**Danio rerio slc25a3a, Solute carrier family 25 (Mitochondrial carrier phosphate carrier), member 3, like**

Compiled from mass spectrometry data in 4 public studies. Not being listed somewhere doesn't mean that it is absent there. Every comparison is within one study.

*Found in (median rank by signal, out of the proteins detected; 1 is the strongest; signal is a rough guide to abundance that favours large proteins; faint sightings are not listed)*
  eye — no. 280 of 1700 (2 studies, 160 to 410)
  larva — no. 1700 of 6000 (1 study)
  atrium — no. 2300 of 5300 (1 study)
  ventricle — no. 2300 of 5000 (1 study)

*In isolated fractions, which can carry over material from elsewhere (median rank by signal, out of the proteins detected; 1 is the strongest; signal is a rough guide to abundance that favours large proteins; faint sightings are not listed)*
  retina photoreceptors, outer segments — no. 110 of 1000 (1 study)

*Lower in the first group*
  whole eyes of adult zebrafish | bbs1 knockout vs wild type | 2.2× (n=4)